## Rattus norvegicus Dars2, Aspartate--tRNA ligase, mitochondrial

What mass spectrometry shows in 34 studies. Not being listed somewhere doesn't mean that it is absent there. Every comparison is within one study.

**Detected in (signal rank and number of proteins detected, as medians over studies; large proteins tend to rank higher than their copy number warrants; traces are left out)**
• atrial cardiomyocytes	rank 1100 of 4400 (1 study)
• kidney	rank 2000 of 7300 (3 studies, 1900 to 3800)
• kidney tubules	rank 1900 of 5900 (1 study)
• NR8383 cells	rank 1900 of 6000 (1 study)
• heart	rank 1900 of 5500 (4 studies, 910 to 3100)
• frontal cortex	rank 2000 of 5800 (2 studies, 1800 to 2200)
• R28 cells	rank 1900 of 4200 (1 study)
• Sertoli cells	rank 2000 of 4400 (1 study)
• right ventricle	rank 2200 of 5300 (1 study)
• left ventricle	rank 2200 of 5400 (1 study)
• liver	rank 2300 of 5200 (2 studies, 1500 to 3100)
• right atrium	rank 2400 of 5700 (1 study)
• heart primordium	rank 2700 of 7200 (1 study)
• INS-1E cells	rank 3300 of 10000 (1 study)
• left atrium	rank 2500 of 5600 (1 study)
• INS-1 cells	rank 2400 of 5000 (1 study)
• neurointermediate lobe of pituitary	rank 2900 of 7400 (2 studies, 2400 to 3400)
• primitive heart tube	rank 2900 of 7100 (1 study)
• heart left ventricle	rank 2200 of 3900 (1 study)
• glomerulus	rank 2800 of 6200 (1 study)
• spinal cord	rank 2800 of 6200 (3 studies, 400 to 4200)
• spermatocytes	rank 2500 of 4300 (1 study)
• lateral septum	rank 2400 of 3800 (1 study)
• cerebellum molecular layer	rank 2900 of 5100 (1 study)
• cardiomyocytes	rank 3100 of 5500 (1 study)
• lung	rank 3700 of 7600 (2 studies, 1800 to 5600)
• cerebellar white matter	rank 3000 of 4900 (1 study)
• hippocampus	rank 3600 of 6800 (4 studies, 3000 to 4200)
• bone marrow mesenchymal stromal cells	rank 3700 of 7300 (1 study)
• medial prefrontal cortex	rank 3000 of 4500 (1 study)
• testis	rank 3700 of 5600 (1 study)

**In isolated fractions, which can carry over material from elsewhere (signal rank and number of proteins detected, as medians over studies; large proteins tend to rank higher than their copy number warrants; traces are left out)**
• INS-1E cells, membranes	rank 1900 of 9300 (1 study)
• frontal cortex, synaptosomes	rank 1900 of 6700 (1 study)

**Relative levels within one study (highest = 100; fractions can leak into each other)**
• tumor cell spheroids 100, angiotumoroids 89, microvascular fragment spheroids 41
• fractions of INS-1E cells: membranes 100, whole 46, nucleus 20

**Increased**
• angiotumoroids of primary rat breast tumor cells co-cultured with adipose-derived microvascular fragments in low-attachment culture vs spheroids of rat adipose-derived microvascular fragments grown in low-attachment culture | angiotumoroid (tumor cells plus microvascular fragments) vs microvascular fragment spheroid | 2.1x (n=4)

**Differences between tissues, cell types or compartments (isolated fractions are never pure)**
• Rattus norvegicus INS-1E cells | membrane fraction vs total lysate | 1.7x higher (n=3)
• Rattus norvegicus INS-1E cells | nucleus vs total lysate | 2.4x lower (n=3)
• Rattus norvegicus | tubules vs glomeruli, after ex vivo perifusion | 2.2x higher (n=3)
• Rattus norvegicus | testis vs kidney | 2.9x lower (n=4)